## Radil, RCG42648, isoform CRA_a in Rattus norvegicus [A0A8I5ZWZ1]

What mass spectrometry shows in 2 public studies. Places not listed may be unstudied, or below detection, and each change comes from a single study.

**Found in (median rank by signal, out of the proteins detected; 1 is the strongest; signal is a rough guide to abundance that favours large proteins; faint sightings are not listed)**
spermatocytes  no. 630 of 4300 (1 study)
spermatids  no. 810 of 4200 (1 study)
testis  no. 2200 of 5600 (1 study)
Sertoli cells  no. 2400 of 4400 (1 study)

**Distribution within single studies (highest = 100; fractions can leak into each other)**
testis 100, lung 40